== Deoxyuridine ==

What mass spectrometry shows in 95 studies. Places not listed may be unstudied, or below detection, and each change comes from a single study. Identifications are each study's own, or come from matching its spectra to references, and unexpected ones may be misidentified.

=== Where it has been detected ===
• liver (Mus musculus)	8 studies
• blood plasma (Mus musculus)	8 studies
• blood serum (Mus musculus)	6 studies
• blood serum (Homo sapiens)	4 studies
• feces (Homo sapiens)	4 studies
• heart (Mus musculus)	4 studies
• infected red blood cells (Plasmodium falciparum with Homo sapiens)	4 studies
• CD8+ T cells (Mus musculus)	3 studies
• kidney (Mus musculus)	3 studies
• spleen (Mus musculus)	3 studies
• brain (Mus musculus)	3 studies
• larva (Danio rerio)	2 studies
• urine (Homo sapiens)	2 studies
• urine (Mus musculus)	2 studies
• feces (Mus musculus)	2 studies
• bone marrow-derived macrophages (Mus musculus)	2 studies
• cecal contents (Mus musculus)	2 studies
• frontal cortex (Mus musculus)	2 studies
• blood plasma (Rattus norvegicus)	2 studies
• cultured cells (Saccharomyces cerevisiae)	2 studies
• eggs (Aedes albopictus)	1 study
• blood serum (Canis lupus familiaris)	1 study
• feces (Canis lupus familiaris)	1 study
• embryo (Danio rerio)	1 study
• pancreas (Homo sapiens)	1 study
• blood (Homo sapiens)	1 study
• blood plasma (Homo sapiens)	1 study
• HTR-8/SVneo cells (Homo sapiens)	1 study
• fibroblasts (Homo sapiens)	1 study
• xenograft tumor (Homo sapiens with Mus musculus)	1 study
• U2OS cells (Homo sapiens)	1 study
• liver (Homo sapiens)	1 study
• primary tumor (Homo sapiens)	1 study
• metastatic tumor (Homo sapiens)	1 study
• glioblastoma cells (Homo sapiens)	1 study
• A549 cells (Homo sapiens)	1 study
• MIA PaCa-2 cells (Homo sapiens)	1 study
• CAR-T cells (Homo sapiens)	1 study
• ileal contents (Mus musculus)	1 study
• brown adipocytes (Mus musculus)	1 study
• NIH-3T3 cells (Mus musculus)	1 study
• placenta (Mus musculus)	1 study
• RAW264.7 cells (Mus musculus)	1 study
• RAW264.7 cells (Mus musculus with murine norovirus 1)	1 study
• skeletal muscle (Mus musculus)	1 study
• soft tissue sarcoma (Mus musculus)	1 study
• blood serum (Mus musculus with Citrobacter portucalensis)	1 study
• urine (Mus musculus with Bacteroides thetaiotaomicron with Collinsella aerofaciens with Eubacterium rectale with Parabacteroides distasonis with Edwardsiella tarda)	1 study
• urine (Mus musculus with Bacteroides thetaiotaomicron with Collinsella aerofaciens with Eubacterium rectale with Parabacteroides distasonis with Edwardsiella tarda with Clostridium sporogenes)	1 study
• urine (Mus musculus with Bacteroides thetaiotaomicron)	1 study
• urine (Mus musculus with Clostridium sporogenes)	1 study
• urine (Mus musculus with Anaerostipes sp.)	1 study
• urine (Mus musculus with Citrobacter portucalensis)	1 study
• hematopoietic stem and progenitor cells (Mus musculus)	1 study
• cerebral cortex (Mus musculus)	1 study
• mesenchymal stem cells (Mus musculus)	1 study
• tumor-associated myeloid cells (Mus musculus)	1 study
• cecal contents (Mus musculus with Eggerthella lenta)	1 study
• large intestine contents (Mus musculus)	1 study
• large intestine contents (Mus musculus with Eggerthella lenta)	1 study
• small intestine contents (Mus musculus)	1 study
• small intestine contents (Mus musculus with Eggerthella lenta)	1 study
• small intestine (Mus musculus)	1 study
• extraocular muscle (Mus musculus)	1 study
• bladder (Mus musculus)	1 study
• lung (Mus musculus)	1 study
• quadriceps muscle (Mus musculus)	1 study
• pancreas (Mus musculus)	1 study
• thymus (Mus musculus)	1 study
• tongue (Mus musculus)	1 study
• Pfa1 cells (Mus musculus)	1 study
• gastrocnemius muscle (Mus musculus)	1 study
• extensor digitorum longus muscle (Mus musculus)	1 study
• soleus muscle (Mus musculus)	1 study
• astrocytes (Mus musculus)	1 study
• small cell lung cancer cells (Mus musculus)	1 study
• brain (Rattus norvegicus)	1 study
• amniotic fluid (Rattus norvegicus)	1 study
• retina (Rattus norvegicus)	1 study
• renal medulla (Rattus norvegicus)	1 study
• heart (Rattus norvegicus)	1 study
• lung (Rattus norvegicus)	1 study
• liver (Rattus norvegicus)	1 study
• brown adipose tissue (Rattus norvegicus)	1 study
• white adipose tissue (Rattus norvegicus)	1 study
• cerebrospinal fluid (Rattus norvegicus)	1 study
• adult female worms (Schistosoma mansoni)	1 study
• blood plasma (Tamiasciurus hudsonicus)	1 study
• tachyzoites (Toxoplasma gondii)	1 study
• flag leaf (Triticum aestivum)	1 study
• stromatolite mat (microbial community)	1 study
• dental plaque (microbial community with Homo sapiens)	1 study
• cecal microbiota (microbial community)	1 study

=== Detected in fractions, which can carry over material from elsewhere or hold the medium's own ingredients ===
• cultured cells, culture medium (Acutalibacter muris)	1 study
• cultured cells, culture medium (Bacteroides caecimuris)	1 study
• cultured cells, culture medium (Bifidobacterium animalis)	1 study
• cultured cells, culture medium (Blautia coccoides)	1 study
• cultured cells, culture medium (Eggerthella lenta)	1 study
• CAR-T cells, culture medium (Homo sapiens)	1 study
• cultured cells, culture medium (Muribaculum intestinale)	1 study
• mesenchymal stem cells, cytosol (Mus musculus)	1 study
• mesenchymal stem cells, mitochondria (Mus musculus)	1 study
• culture medium (Mus musculus)	1 study
• brain, tissue homogenate supernatant (Mus musculus with Staphylococcus aureus)	1 study
• galea, tissue homogenate supernatant (Mus musculus with Staphylococcus aureus)	1 study
• periprosthetic tissue, tissue homogenate supernatant (Mus musculus with Staphylococcus aureus)	1 study

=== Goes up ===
• cecal ligation and puncture vs sham surgery, both gavaged with 12C-serine — serum of adult mice after cecal ligation and puncture vs serum of adult mice after sham surgery — 1.9x (n=4)
• sulfur amino acid restricted diet vs control diet, in wild type mice — serum of 14-week-old male mice — 1.6x (n=6)
• conventional microbiota vs germ-free — cecal contents of adult male Swiss Webster mice — 2x (n=3)
• 24 h fasting vs fed, in neuron-specific Depdc5 knockout mice — cerebral cortex of 6-9 week old mice — 1.9x (n=10)
• Bacteroides caecimuris culture vs uninoculated medium — culture supernatant of Bacteroides caecimuris grown anaerobically in modified BHI broth vs uninoculated modified BHI broth processed like culture supernatants — 36x (n=4)
• Acutalibacter muris culture vs uninoculated medium — culture supernatant of Acutalibacter muris grown anaerobically in modified BHI broth vs uninoculated modified BHI broth processed like culture supernatants — 4.1x (n=4)
• Bifidobacterium animalis culture vs uninoculated medium — culture supernatant of Bifidobacterium animalis grown anaerobically in modified BHI broth vs uninoculated modified BHI broth processed like culture supernatants — 20x (n=4)
• Muribaculum intestinale culture vs uninoculated medium — culture supernatant of Muribaculum intestinale grown anaerobically in modified BHI broth vs uninoculated modified BHI broth processed like culture supernatants — 10x (n=4)
• Blautia coccoides culture vs uninoculated medium — culture supernatant of Blautia coccoides grown anaerobically in modified BHI broth vs uninoculated modified BHI broth processed like culture supernatants — 2.1x (n=4)
• medium after 30 h of activated T cell culture vs blank medium at 30 h — culture medium conditioned by activated mouse OT-I CD8+ T cells vs cell culture medium without cells, incubated for 30 h — 3.5x (n=3)
• medium after 48 h of activated T cell culture vs blank medium at 48 h — culture medium conditioned by activated mouse OT-I CD8+ T cells vs cell culture medium without cells, incubated for 48 h — 9.9x (n=3)
• conventional microbiota vs germ-free — feces of adult male Swiss Webster mice — 2.4x (n=3)
• high temperature vs control temperature, 7 days — flag leaves of bread wheat cultivar Sonalika — 5.9x (n=6)
• CID661578 (10 µM, 24 h) vs DMSO — whole 5 dpf zebrafish larvae (pools of 10) — 9.2x (n=6)
• ndufs2-/- vs wild type — whole 7-day-old zebrafish larvae — 4.5x (n=3)
• ASCL1-high neuroendocrine floaters vs ASCL1-low non-neuroendocrine stickers — small cell lung cancer cells derived from Rb1/Trp53 floxed (RP) mouse tumours — 12x (n=10)
• cecal ligation and puncture vs sham, both given 12C-serine — spleen of mice — 1.8x (n=4)

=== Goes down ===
• moderate COVID-19 vs SARS-CoV-2 negative — serum of patients tested for SARS-CoV-2 — 8.2x (n=15)
• severe COVID-19 vs SARS-CoV-2 negative — serum of patients tested for SARS-CoV-2 — 4.6x (n=15)
• LPS priming and ATP stimulation vs untreated — bone marrow-derived macrophages from mice, cultured with L929-conditioned medium — 1.6x (n=4)
• G6pd knockout vs G6pd control — activated splenic naive CD8+ T cells from male C57BL/6J mice, cultured with anti-CD3, anti-CD28 and IL-2 for 24 h — 13x (n=3)
• simplified microbiota colonization vs germ-free — cecum content of 12-week-old mice — 4x (n=8)
• Limosilactobacillus reuteri culture vs uninoculated medium — culture supernatant of Lactobacillus reuteri grown anaerobically in modified BHI broth vs uninoculated modified BHI broth processed like culture supernatants — 12x (n=4)
• Enterococcus faecalis culture vs uninoculated medium — culture supernatant of Enterococcus faecalis grown anaerobically in modified BHI broth vs uninoculated modified BHI broth processed like culture supernatants — 5.4x (n=4)
• Flavonifractor plautii culture vs uninoculated medium — culture supernatant of Flavonifractor plautii grown anaerobically in modified BHI broth vs uninoculated modified BHI broth processed like culture supernatants — 5.5x (n=4)
• Enterocloster clostridioformis culture vs uninoculated medium — culture supernatant of Enterocloster clostridioformis grown anaerobically in modified BHI broth vs uninoculated modified BHI broth processed like culture supernatants — 9.5x (n=4)
• Akkermansia muciniphila culture vs uninoculated medium — culture supernatant of Akkermansia muciniphila grown anaerobically in modified BHI broth vs uninoculated modified BHI broth processed like culture supernatants — 2.4x (n=4)
• 6 h after SAM withdrawal vs 0 h — SAM1 SAM2 double-knockout Saccharomyces cerevisiae cells (CEN.PK) — 1.8x (n=3)
• high-cellulose purified diet vs low-fiber purified diet, both with anti-PD-1 — feces of female C57BL/6J mice bearing subcutaneous tumors — 3.2x (n=6)
• MLN0128 (10x IC50, 2.5 h) vs untreated — MACS-purified trophozoite-stage Plasmodium falciparum 3D7-infected human red blood cells — 3.3x (n=3)
• hypoxia vs normoxia — bone marrow mesenchymal stem cells from mouse, commercially obtained, cultured — 3.8x (n=4)
• hypoxia vs normoxia — cytosolic fraction of mouse bone marrow mesenchymal stem cells, cultured — 2x (n=4)
• hypoxia vs normoxia — mitochondrial fraction of mouse bone marrow mesenchymal stem cells, cultured — 6.2x (n=4)
• radiation plus nanoparticle therapy vs radiation alone — Gr1-positive tumor-associated myeloid cells isolated by magnetic beads from brain tumors of glioma-bearing mice — 5.2x (n=3)